# Homo sapiens EN1 – Homeobox protein engrailed-1 [Q05925]

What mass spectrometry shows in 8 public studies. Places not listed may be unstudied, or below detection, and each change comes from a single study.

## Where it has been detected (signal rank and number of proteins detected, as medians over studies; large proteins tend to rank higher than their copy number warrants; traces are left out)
pancreatic cancer cell lines	#1300 of 3500 (1 study)
skin tumor	#3800 of 6500 (1 study)
iPSC-derived midbrain progenitor cells	#4500 of 6700 (1 study)

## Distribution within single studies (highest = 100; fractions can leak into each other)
HCC1569 cells 100, BT-549 cells 12, HCC1937 cells 11, SK-BR-3 cells 7, down to MCF7 cells 6
HCC1599 cells 100, HCC2157 cells 36, BT-549 cells 19, HCC1937 cells 16, down to MDA-MB-453 cells 14

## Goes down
human ReNcell neural stem cells differentiated into neurons; day 8 vs day 0 of neuronal induction, 2D culture: 1.4x (n=2)
human ReNcell neural stem cells differentiated into neurons; day 18 vs day 0 of neuronal induction, 2D culture: 1.6x (n=2)
human ReNcell neural stem cells differentiated into neurons; day 3 vs day 0 of neuronal induction, 3D culture: 2.1x (n=2)
human ReNcell neural stem cells differentiated into neurons; day 8 vs day 0 of neuronal induction, 3D culture: 1.9x (n=2)

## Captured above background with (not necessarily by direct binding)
BioID proximity-labelled proteins from human T-REx HEK293 cells; NS4A BioID vs negative control: 6.7x (n=4)

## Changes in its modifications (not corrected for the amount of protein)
S234 phosphorylation (Q05925): human ML-1 cells; 10% serum (10 min) vs untreated: 9.1x lower (n=4)